Title: RCR-type E3 ubiquitin transferase (Mycbp2), Rattus norvegicus

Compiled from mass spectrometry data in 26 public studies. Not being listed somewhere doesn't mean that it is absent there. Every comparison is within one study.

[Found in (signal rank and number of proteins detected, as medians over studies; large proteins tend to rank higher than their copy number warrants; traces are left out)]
* frontal cortex: no. 720 of 6700 (1 study)
* neurointermediate lobe of pituitary: no. 1100 of 7400 (2 studies, 860 to 1300)
* INS-1E cells: no. 1700 of 10000 (1 study)
* atrial cardiomyocytes: no. 1400 of 4400 (1 study)
* spinal cord: no. 1800 of 6700 (2 studies, 1800 to 1900)
* NR8383 cells: no. 1800 of 6000 (1 study)
* nucleus accumbens: no. 1800 of 5900 (2 studies, 1300 to 2200)
* heart: no. 1800 of 5700 (2 studies, 1100 to 2400)
* hippocampus: no. 2400 of 6800 (4 studies, 2100 to 4800)
* cultured neuronal cells: no. 2300 of 6300 (1 study)
* R28 cells: no. 2000 of 4200 (1 study)
* medial prefrontal cortex: no. 2100 of 4500 (1 study)
* medial amygdala: no. 2500 of 4500 (1 study)
* cortical neurons: no. 2600 of 4700 (1 study)
* heart primordium: no. 3200 of 7200 (1 study)
* PC12 cells: no. 2500 of 3900 (1 study)
* cardiomyocytes: no. 3200 of 5500 (1 study)
* primitive heart tube: no. 4400 of 7100 (1 study)

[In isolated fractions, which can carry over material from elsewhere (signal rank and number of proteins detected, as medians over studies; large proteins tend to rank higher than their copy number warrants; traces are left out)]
* frontal cortex, synaptosomes: no. 780 of 6700 (1 study)
* L6 myoblasts, membranes: no. 770 of 6200 (1 study)
* INS-1E cells, nucleus: no. 1300 of 9300 (1 study)
* INS-1E cells, cytoplasm: no. 1300 of 6800 (1 study)
* INS-1E cells, membranes: no. 1700 of 9300 (1 study)

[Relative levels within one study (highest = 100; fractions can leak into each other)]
* fractions of INS-1E cells: nucleus 100, cytoplasm 94, whole 54, membranes 46

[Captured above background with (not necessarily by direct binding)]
* GST-14-3-3 epsilon pull-downs from cortical neuron lysate of embryonic rats | wild-type 14-3-3 pull-down vs K49E mutant 14-3-3 pull-down, both with vehicle | quantified only in WT vehicle (n=3)

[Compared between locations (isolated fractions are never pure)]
* Rattus norvegicus INS-1E cells | nucleus vs total lysate | 1.7× higher (n=3)

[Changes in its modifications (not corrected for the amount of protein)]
* S2127 phosphorylation (D4A2D3): differentiated rat L6 myotubes | hyperosmotic stress vs untreated | 5.3× higher (n=3)
* S2669 and/or S2674 phosphorylation (D4A2D3): differentiated rat L6 myotubes | DNP vs untreated | 1.8× lower (n=4)
* S2689 phosphorylation (D4A2D3): kidney of Wistar rats | tacrolimus vs DMSO/PEG vehicle | 1.7× lower (n=5)
* S2728 phosphorylation (D4A2D3): differentiated rat L6 myotubes | hyperosmotic stress vs untreated | 3.3× higher (n=3)
* S3338 phosphorylation (D4A2D3): differentiated rat L6 myotubes | hyperosmotic stress vs untreated | 1.7× higher (n=3)